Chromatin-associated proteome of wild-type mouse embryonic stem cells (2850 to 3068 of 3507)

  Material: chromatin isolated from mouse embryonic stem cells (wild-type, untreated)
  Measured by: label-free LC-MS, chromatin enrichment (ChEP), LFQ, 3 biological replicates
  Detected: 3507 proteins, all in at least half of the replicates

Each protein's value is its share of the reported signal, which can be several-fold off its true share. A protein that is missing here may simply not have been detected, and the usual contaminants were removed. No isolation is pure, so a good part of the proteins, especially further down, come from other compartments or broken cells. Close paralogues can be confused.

2850. Cluh Clustered mitochondria protein homolog; 12 ppm, known location: cytoplasm and cytoplasmic granule
2851. Zswim1 Zinc finger SWIM domain-containing protein 1; 12 ppm
2852. Bag1 BAG family molecular chaperone regulator 1; 12 ppm, known location: nucleus and cytoplasm
2853. Txndc9 Thioredoxin domain-containing protein 9; 12 ppm, known location: cytoplasm and nucleus
2854. Fnbp1l Formin-binding protein 1-like; 12 ppm, detected in 2 of 3, known location: cytoplasm and cytoskeleton
2855. F6ZW94; 12 ppm
2856. Ubqln2 Ubiquilin-2; 12 ppm, known location: cytoplasm and nucleus
2857. Nisch Nischarin; 12 ppm, known location: cell membrane and cytoplasm
2858. Lin9 Protein lin-9 homolog; 12 ppm, known location: nucleus and nucleoplasm
2859. Haus6 HAUS augmin-like complex, subunit 6; 12 ppm
2860. Ufsp2 Ufm1-specific protease 2; 12 ppm, known location: endoplasmic reticulum and cytoplasm
2861. Ezh1 Histone-lysine N-methyltransferase EZH1; 12 ppm, detected in 2 of 3, known location: nucleus
2862. Ccne1 G1/S-specific cyclin-E1; 12 ppm, known location: nucleus
2863. Unc45a Protein unc-45 homolog A; 12 ppm, known location: cytoplasm and perinuclear region
2864. Denr Density-regulated protein; 12 ppm, known location: cytoplasm
2865. Zc3h3 Zinc finger CCCH domain-containing protein 3; 12 ppm, known location: nucleus
2866. Wnk1 Serine/threonine-protein kinase WNK1; 12 ppm, detected in 2 of 3, known location: cytoplasm and nucleus
2867. Yif1b Protein YIF1B; 12 ppm, known location: endoplasmic reticulum and Golgi
2868. Rab3gap2 Rab3 GTPase-activating protein non-catalytic subunit; 12 ppm, known location: cytoplasm and endoplasmic reticulum
2869. Dnajc24 DnaJ homolog subfamily C member 24; 11 ppm, known location: cytoplasm and cytoskeleton
2870. Cdk5 Cyclin-dependent kinase 5; 11 ppm, known location: nucleus and cytoplasm
2871. Diaph3 Protein diaphanous homolog 3; 11 ppm, known location: cytoplasm and nucleus
2872. Add3 Gamma-adducin; 11 ppm, detected in 2 of 3, known location: cytoplasm and cytoskeleton
2873. Q9CWU4 UPF0690 protein C1orf52 homolog; 11 ppm
2874. Rnaseh1 Ribonuclease H1; 11 ppm, known location: cytoplasm
2875. Ap3b1 AP-3 complex subunit beta-1; 11 ppm, detected in 2 of 3, known location: cytoplasmic vesicle and clathrin-coated vesicle membrane
2876. Cog6 Conserved oligomeric Golgi complex subunit 6; 11 ppm, detected in 2 of 3, known location: Golgi
2877. Depdc7 DEP domain-containing protein 7; 11 ppm
2878. Rabggta Geranylgeranyl transferase type-2 subunit alpha; 11 ppm
2879. Slc3a2 Amino acid transporter heavy chain SLC3A2; 11 ppm, detected in 2 of 3, known location: apical cell membrane and cell membrane
2880. Dbnl Drebrin-like protein; 11 ppm, detected in 2 of 3, known location: cytoplasm and cytoskeleton
2881. Gak Cyclin-G-associated kinase; 11 ppm, known location: cytoplasm and perinuclear region
2882. Arpc1b Actin-related protein 2/3 complex subunit 1B; 11 ppm, known location: cytoplasm and cytoskeleton
2883. Def6 Differentially expressed in FDCP 6; 11 ppm, detected in 2 of 3, known location: cytoplasm and cell membrane
2884. Ythdf3 YTH domain-containing family protein 3; 11 ppm, detected in 2 of 3, known location: cytoplasm and cytosol
2885. Dnajc21 DnaJ homolog subfamily C member 21; 11 ppm, known location: cytoplasm and nucleus
2886. Fau Ubiquitin-like FUBI-ribosomal protein eS30 fusion protein; 11 ppm, detected in 2 of 3, known location: nucleus and cytoplasm
2887. Cope Coatomer subunit epsilon; 11 ppm, known location: cytoplasm and Golgi
2888. Pla2g6 85/88 kDa calcium-independent phospholipase A2; 11 ppm, known location: cytoplasm and cell membrane
2889. Prkaa1 5'-AMP-activated protein kinase catalytic subunit alpha-1; 11 ppm, detected in 2 of 3, known location: cytoplasm and nucleus
2890. Ptk2 Focal adhesion kinase 1; 11 ppm, known location: cell junction and focal adhesion
2891. Por NADPH--cytochrome P450 reductase; 11 ppm, known location: endoplasmic reticulum
2892. Nmnat1 Nicotinamide/nicotinic acid mononucleotide adenylyltransferase 1; 11 ppm, known location: nucleus and cytoplasm
2893. Kif14; 11 ppm
2894. Ccnf Cyclin-F; 11 ppm, detected in 2 of 3, known location: nucleus and cytoplasm
2895. Taf4b Transcription initiation factor TFIID subunit 4B; 11 ppm, known location: nucleus and cytoplasm
2896. Myo1e Unconventional myosin-Ie; 11 ppm, known location: cytoplasm and cell junction
2897. Igf2bp2 Insulin-like growth factor 2 mRNA-binding protein 2; 11 ppm, known location: nucleus and cytoplasm
2898. Zfp407 Zinc finger protein 407; 11 ppm
2899. 1810030O07Rik Uncharacterized protein CXorf38 homolog; 11 ppm
2900. Morc1 MORC family CW-type zinc finger protein 1; 11 ppm, known location: nucleus
2901. Repin1 DNA-binding protein REPIN1; 11 ppm, known location: nucleus and cytoplasm
2902. Gabarapl2 Gamma-aminobutyric acid receptor-associated protein-like 2; 11 ppm, known location: cytoplasmic vesicle and autophagosome
2903. Tmod3 Tropomodulin-3; 11 ppm, known location: cytoplasm and cytoskeleton
2904. Net1 Neuroepithelial cell-transforming gene 1 protein; 11 ppm, known location: cytoplasm and nucleus
2905. Znf263 Zinc finger protein 263; 11 ppm, known location: nucleus
2906. Snap47 Synaptosomal-associated protein 47; 11 ppm, known location: endomembrane system and cytoplasm
2907. Chfr E3 ubiquitin-protein ligase CHFR; 11 ppm, known location: nucleus and pml body
2908. Cdk6 Cyclin-dependent kinase 6; 11 ppm, known location: cytoplasm and nucleus
2909. Atxn7l3 Ataxin-7-like protein 3; 11 ppm, known location: nucleus
2910. Ybx3 Y-box-binding protein 3; 11 ppm, detected in 2 of 3, known location: cytoplasm and nucleus
2911. Lrr1 Leucine-rich repeat protein 1; 11 ppm, known location: nucleus
2912. Taf1d TATA box-binding protein-associated factor RNA polymerase I subunit D; 11 ppm, known location: nucleus
2913. Eapp E2F-associated phosphoprotein; 11 ppm, detected in 2 of 3, known location: cytoplasm and nucleus
2914. Cep192 Centrosomal protein 192; 11 ppm
2915. Rnf168 E3 ubiquitin-protein ligase RNF168; 11 ppm, known location: nucleus
2916. Zfp961 Zinc finger protein 961; 11 ppm
2917. Dhcr24 Delta(24)-sterol reductase; 11 ppm, known location: endoplasmic reticulum and Golgi
2918. Wipi2 WD repeat domain phosphoinositide-interacting protein 2; 11 ppm, known location: preautophagosomal structure membrane
2919. Prdm15 PR domain zinc finger protein 15; 11 ppm, known location: nucleus
2920. Cul7 Cullin-7; 11 ppm, known location: cytoplasm and cytoskeleton
2921. Yju2b Probable splicing factor YJU2B; 11 ppm, known location: nucleus
2922. Inppl1 Phosphatidylinositol 3,4,5-trisphosphate 5-phosphatase 2; 11 ppm, known location: cytoplasm and cytosol
2923. Mpp1 55 kDa erythrocyte membrane protein; 11 ppm, known location: cell membrane and cell projection
2924. Nmt1 Glycylpeptide N-tetradecanoyltransferase 1; 11 ppm, known location: cytoplasm and cytosol
2925. Fdft1 Squalene synthase; 11 ppm, known location: endoplasmic reticulum
2926. Setd1b Histone-lysine N-methyltransferase SETD1B; 11 ppm, known location: nucleus and chromosome
2927. Igf2r Cation-independent mannose-6-phosphate receptor; 10 ppm, detected in 2 of 3, known location: Golgi and endosome membrane
2928. Pknox1 Homeobox protein PKNOX1; 10 ppm, known location: nucleus
2929. Ubxn6 UBX domain-containing protein 6; 10 ppm, known location: cytoplasm and cytosol
2930. Apip Methylthioribulose-1-phosphate dehydratase; 10 ppm, known location: cytoplasm
2931. Dhx29 ATP-dependent RNA helicase DHX29; 10 ppm, known location: cytoplasm
2932. Nr5a2 Nuclear receptor subfamily 5 group A member 2; 10 ppm, known location: nucleus and chromosome
2933. Drg2 Developmentally-regulated GTP-binding protein 2; 10 ppm, known location: nucleus and cytoplasm
2934. Hus1 Checkpoint protein HUS1; 10 ppm, known location: nucleus and cytoplasm
2935. Knstrn Small kinetochore-associated protein; 10 ppm, detected in 2 of 3, known location: nucleus and chromosome
2936. Wdr6 tRNA (34-2'-O)-methyltransferase regulator WDR6; 10 ppm, known location: cytoplasm
2937. Glmn Glomulin; 10 ppm, detected in 2 of 3
2938. Rfx2 DNA-binding protein RFX2; 10 ppm, known location: nucleus and cytoplasm
2939. Ykt6 Synaptobrevin homolog YKT6; 10 ppm, known location: cytoplasm and cytosol
2940. Zbtb2 Zinc finger and BTB domain containing 2; 10 ppm
2941. Klhl22 Kelch-like protein 22; 10 ppm, known location: cytoplasm and cytosol
2942. Msantd3 Myb/SANT-like DNA-binding domain-containing protein 3; 10 ppm
2943. Map2k3 Dual specificity mitogen-activated protein kinase kinase 3; 10 ppm
2944. Zfp91 E3 ubiquitin-protein ligase ZFP91; 10 ppm, known location: nucleus
2945. Zfp59 Zinc finger protein 59; 10 ppm, known location: nucleus
2946. Pdcd7 Programmed cell death protein 7; 10 ppm, known location: nucleus
2947. Dbf4 Protein DBF4 homolog A; 10 ppm, known location: nucleus
2948. Hes1 Transcription factor HES-1; 10 ppm, detected in 2 of 3, known location: nucleus
2949. Ccdc97 Coiled-coil domain-containing protein 97; 10 ppm, detected in 2 of 3, known location: nucleus
2950. Rtel1 Regulator of telomere elongation helicase 1; 10 ppm, known location: nucleus
2951. Itpr3 Inositol 1,4,5-trisphosphate-gated calcium channel ITPR3; 10 ppm, known location: endoplasmic reticulum and cytoplasmic vesicle
2952. Actr1a Alpha-centractin; 10 ppm, detected in 2 of 3, known location: cytoplasm and cytoskeleton
2953. Pygb Glycogen phosphorylase, brain form; 10 ppm
2954. Ciao1 Probable cytosolic iron-sulfur protein assembly protein CIAO1; 10 ppm, known location: cytoplasm
2955. Rai1 Retinoic acid-induced protein 1; 10 ppm, known location: cytoplasm and nucleus
2956. Stau1 Double-stranded RNA-binding protein Staufen homolog 1; 10 ppm, known location: cytoplasm and rough endoplasmic reticulum
2957. Arhgap1 Rho GTPase-activating protein 1; 10 ppm, known location: cytoplasm
2958. Nt5dc1 5'-nucleotidase domain-containing protein 1; 10 ppm
2959. Itpa Inosine triphosphate pyrophosphatase; 10 ppm, detected in 2 of 3, known location: cytoplasm
2960. Mon2 Protein MON2 homolog; 10 ppm, known location: early endosome membrane
2961. Bcat1 Branched-chain-amino-acid aminotransferase, cytosolic; 9.9 ppm, known location: cytoplasm
2962. Polr1h DNA-directed RNA polymerase I subunit RPA12; 9.9 ppm, known location: nucleus and nucleolus
2963. Mgmt Methylated-DNA--protein-cysteine methyltransferase; 9.9 ppm, detected in 2 of 3, known location: nucleus
2964. Tarbp1 tRNA (guanosine(18)-2'-O)-methyltransferase TARBP1; 9.9 ppm
2965. Dcp2 m7GpppN-mRNA hydrolase; 9.8 ppm, known location: cytoplasm and p-body
2966. Rps27 Small ribosomal subunit protein eS27; 9.8 ppm, detected in 2 of 3, known location: cytoplasm and nucleus
2967. Scyl2 SCY1-like protein 2; 9.8 ppm, detected in 2 of 3, known location: cytoplasmic vesicle and clathrin-coated vesicle
2968. Zfp2 Zinc finger protein ZFP2; 9.8 ppm, known location: nucleus
2969. Gatad1 GATA zinc finger domain-containing protein 1; 9.8 ppm, known location: nucleus
2970. Ftl1 Ferritin light chain 1; 9.7 ppm, detected in 2 of 3, known location: cytoplasm and cytoplasmic vesicle
2971. Acss2 Acetyl-coenzyme A synthetase, cytoplasmic; 9.7 ppm, detected in 2 of 3, known location: cytoplasm and cytosol
2972. Lamb2 Laminin subunit beta-2; 9.7 ppm, known location: secreted and extracellular space
2973. Arhgap32 Rho GTPase-activating protein 32; 9.6 ppm, known location: postsynaptic density and cell projection
2974. Snx12 Sorting nexin-12; 9.6 ppm, known location: membrane
2975. Myl1/Myl3 Myosin light chain 1/3, skeletal muscle isoform; 9.6 ppm, detected in 2 of 3
2976. Zzz3 ZZ-type zinc finger-containing protein 3; 9.6 ppm, detected in 2 of 3, known location: nucleus
2977. Tada2a Transcriptional adapter 2-alpha; 9.6 ppm, known location: nucleus and chromosome
2978. Tbcc Tubulin-specific chaperone C; 9.5 ppm, known location: cytoplasm
2979. Zfp1000 Mszf85; 9.5 ppm, detected in 2 of 3
2980. Cdk10 Cyclin-dependent kinase 10; 9.5 ppm, detected in 2 of 3, known location: cytoplasm and cytoskeleton
2981. Bag5 BAG family molecular chaperone regulator 5; 9.5 ppm
2982. Flnc Filamin-C; 9.4 ppm, known location: cytoplasm and membrane
2983. Skic3 Superkiller complex protein 3; 9.4 ppm, detected in 2 of 3, known location: cytoplasm and nucleus
2984. Itga5 Integrin alpha-5; 9.4 ppm, known location: cell membrane and cell junction
2985. Cep295 Centrosomal protein of 295 kDa; 9.4 ppm, detected in 2 of 3, known location: cytoplasm and cytoskeleton
2986. Nudt4 Diphosphoinositol polyphosphate phosphohydrolase 2; 9.4 ppm, detected in 2 of 3, known location: cytoplasm
2987. Larp4 La-related protein 4; 9.4 ppm, detected in 2 of 3, known location: cytoplasm and stress granule
2988. Iqgap3 IQ motif containing GTPase activating protein 3; 9.4 ppm
2989. Dpysl3 Dihydropyrimidinase-related protein 3; 9.4 ppm, known location: cytoplasm and cell projection
2990. Lemd2 LEM domain-containing protein 2; 9.4 ppm, known location: nucleus and cytoplasm
2991. Mier1 Mesoderm induction early response protein 1; 9.3 ppm, detected in 2 of 3, known location: nucleus
2992. Vwa5a von Willebrand factor A domain-containing protein 5A; 9.3 ppm
2993. Rmi1 RecQ-mediated genome instability protein 1; 9.3 ppm, detected in 2 of 3, known location: nucleus
2994. Lman2 Vesicular integral-membrane protein VIP36; 9.3 ppm, known location: Golgi
2995. Xrn1 5'-3' exoribonuclease 1; 9.3 ppm, known location: cytoplasm
2996. Pimreg Protein PIMREG; 9.3 ppm, detected in 2 of 3, known location: nucleus and nucleolus
2997. Sra1 Steroid receptor RNA activator 1; 9.2 ppm, known location: nucleus and cytoplasm
2998. Nomo1 BOS complex subunit NOMO1; 9.2 ppm, known location: endoplasmic reticulum
2999. Atp6v1g1 V-type proton ATPase subunit G 1; 9.2 ppm, detected in 2 of 3, known location: apical cell membrane
3000. Kdm6b Lysine-specific demethylase 6B; 9.2 ppm, known location: nucleus
3001. Nid1 Nidogen-1; 9.1 ppm, detected in 2 of 3, known location: secreted and extracellular space
3002. Lrrc34 Leucine-rich repeat-containing protein 34; 9.1 ppm, known location: nucleus and nucleolus
3003. Efl1 Elongation factor-like GTPase 1; 9.1 ppm, detected in 2 of 3
3004. Kbtbd8 Kelch repeat and BTB domain-containing protein 8; 9.1 ppm, known location: cytoplasm and cytoskeleton
3005. Elovl5 Very long chain fatty acid elongase 5; 9.1 ppm, known location: endoplasmic reticulum and cell projection
3006. Tfam Transcription factor A, mitochondrial; 9.1 ppm, detected in 2 of 3, known location: mitochondrion and nucleus
3007. Eml2 Echinoderm microtubule-associated protein-like 2; 9.1 ppm, known location: cytoplasm and cytoskeleton
3008. Sephs2 Selenide, water dikinase 2; 9.1 ppm
3009. Xpnpep1 Xaa-Pro aminopeptidase 1; 9.1 ppm, known location: cytoplasm and cytosol
3010. Otud5 OTU domain-containing protein 5; 9.1 ppm, known location: nucleus
3011. Mapkapk3 MAP kinase-activated protein kinase 3; 9.1 ppm, known location: nucleus and cytoplasm
3012. Rnf8 E3 ubiquitin-protein ligase RNF8; 9.1 ppm, known location: nucleus and cytoplasm
3013. Kat14 Cysteine-rich protein 2-binding protein; 9.1 ppm, detected in 2 of 3, known location: nucleus and cytoplasm
3014. Gm12588; 9.1 ppm, detected in 2 of 3
3015. Dvl2 Segment polarity protein dishevelled homolog DVL-2; 9.1 ppm, known location: cell membrane and cytoplasm
3016. Zfp84 Zinc finger protein 84; 9 ppm
3017. Pcmtd2 Protein-L-isoaspartate O-methyltransferase domain-containing protein 2; 9 ppm, known location: cytoplasm
3018. Gpatch2 G patch domain-containing protein 2; 9 ppm, known location: nucleus and nucleolus
3019. Rnf126 E3 ubiquitin-protein ligase RNF126; 9 ppm, known location: cytoplasm and nucleus
3020. Crocc Rootletin; 9 ppm, detected in 2 of 3, known location: cytoplasm and cytoskeleton
3021. Tyms Thymidylate synthase; 9 ppm, known location: nucleus and cytoplasm
3022. Ptprf Receptor-type tyrosine-protein phosphatase F; 9 ppm, detected in 2 of 3, known location: membrane
3023. Zfp953 Uncharacterized protein; 8.9 ppm
3024. Ap3m1 AP-3 complex subunit mu-1; 8.9 ppm, known location: Golgi and cytoplasmic vesicle membrane
3025. Tmf1 TATA element modulatory factor; 8.9 ppm, detected in 2 of 3, known location: cytoplasm and nucleus
3026. Gpatch11 G patch domain-containing protein 11; 8.9 ppm, known location: chromosome and centromere
3027. Fancg Fanconi anemia group G protein homolog; 8.9 ppm, known location: nucleus
3028. Klf10 Krueppel-like factor 10; 8.9 ppm, detected in 2 of 3, known location: nucleus
3029. Mdp1 Magnesium-dependent phosphatase 1; 8.9 ppm
3030. Ino80d INO80 complex subunit D; 8.9 ppm, known location: nucleus
3031. Actr6 Actin-related protein 6; 8.9 ppm, detected in 2 of 3, known location: cytoplasm and cytoskeleton
3032. Msl1 Male-specific lethal 1 homolog; 8.9 ppm, known location: nucleus and nucleoplasm
3033. Slbp Histone RNA hairpin-binding protein; 8.8 ppm, known location: cytoplasm and nucleus
3034. Prkag1 5'-AMP-activated protein kinase subunit gamma-1; 8.8 ppm
3035. Tcf25 Ribosome quality control complex subunit TCF25; 8.8 ppm, known location: nucleus and cytoplasm
3036. Prmt9 Protein arginine N-methyltransferase 9; 8.8 ppm, detected in 2 of 3, known location: cytoplasm
3037. Znf511 Zinc finger protein 511; 8.8 ppm, known location: nucleus
3038. Uap1l1 UDP-N-acetylhexosamine pyrophosphorylase-like protein 1; 8.7 ppm
3039. Rps6ka5 Ribosomal protein S6 kinase alpha-5; 8.7 ppm, known location: nucleus
3040. Pbx2 Pre-B-cell leukemia transcription factor 2; 8.7 ppm, known location: nucleus
3041. Trim41 E3 ubiquitin-protein ligase TRIM41; 8.7 ppm, known location: cytoplasm and nucleus
3042. Aasdhppt L-aminoadipate-semialdehyde dehydrogenase-phosphopantetheinyl transferase; 8.7 ppm, known location: cytoplasm and cytosol
3043. Colgalt1 Procollagen galactosyltransferase 1; 8.7 ppm, detected in 2 of 3, known location: endoplasmic reticulum
3044. Haus5 HAUS augmin-like complex subunit 5; 8.7 ppm, known location: cytoplasm and cytoskeleton
3045. Med13 Mediator of RNA polymerase II transcription subunit 13; 8.7 ppm, known location: nucleus
3046. Nqo1 NAD(P)H dehydrogenase [quinone] 1; 8.6 ppm, known location: cytoplasm and cytosol
3047. Uhrf2 E3 ubiquitin-protein ligase UHRF2; 8.6 ppm, detected in 2 of 3, known location: nucleus and chromosome
3048. Nsd3 Histone-lysine N-methyltransferase NSD3; 8.6 ppm, known location: nucleus and chromosome
3049. Bcl9 B-cell CLL/lymphoma 9 protein; 8.6 ppm, known location: nucleus
3050. Slf2 SMC5-SMC6 complex localization factor protein 2; 8.6 ppm, detected in 2 of 3, known location: nucleus and pml body
3051. Cnn2 Calponin-2; 8.6 ppm
3052. Neil1 Endonuclease 8-like 1; 8.6 ppm, known location: cytoplasm and cytoskeleton
3053. Fbxo5 F-box only protein 5; 8.6 ppm, detected in 2 of 3, known location: nucleus and cytoplasm
3054. Hck Tyrosine-protein kinase HCK; 8.5 ppm, detected in 2 of 3, known location: cytoplasmic vesicle and secretory vesicle
3055. Haus7 HAUS augmin-like complex subunit 7; 8.5 ppm, detected in 2 of 3, known location: cytoplasm and cytoskeleton
3056. Lcmt1 Leucine carboxyl methyltransferase 1; 8.5 ppm, detected in 2 of 3
3057. Dffa DNA fragmentation factor subunit alpha; 8.5 ppm, known location: cytoplasm
3058. Chrac1 Chromatin accessibility complex protein 1; 8.5 ppm, detected in 2 of 3, known location: nucleus
3059. Znf622 Cytoplasmic 60S subunit biogenesis factor ZNF622; 8.5 ppm, detected in 2 of 3, known location: cytoplasm and nucleus
3060. Rnf25 E3 ubiquitin-protein ligase RNF25; 8.5 ppm, known location: cytoplasm
3061. Pxn Paxillin; 8.4 ppm, detected in 2 of 3, known location: cytoplasm and cytoskeleton
3062. Tfap2c Transcription factor AP-2 gamma; 8.4 ppm, detected in 2 of 3, known location: nucleus
3063. Pygo2 Pygopus 2; 8.4 ppm
3064. Syne4 Nesprin-4; 8.4 ppm, known location: nucleus
3065. Vma22 Vacuolar ATPase assembly protein VMA22; 8.3 ppm, known location: endosome and lysosome
3066. Thap12 52 kDa repressor of the inhibitor of the protein kinase; 8.3 ppm
3067. Psmg3 Proteasome assembly chaperone 3; 8.3 ppm
3068. Bcam Basal cell adhesion molecule; 8.3 ppm, known location: cell membrane